== XP_003134450.6 charged multivesicular body protein 4b, Sus scrofa ==

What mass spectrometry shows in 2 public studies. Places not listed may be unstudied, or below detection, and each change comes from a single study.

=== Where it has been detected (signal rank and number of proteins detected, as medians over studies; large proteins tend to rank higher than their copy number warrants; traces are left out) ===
• muscle satellite cells | #830 of 2700 (1 study)
• skeletal muscle | #1000 of 2100 (1 study)
• skeletal muscle (upper arm) | #1100 of 1600 (1 study)
• skeletal muscle (thigh) | #1100 of 1700 (1 study)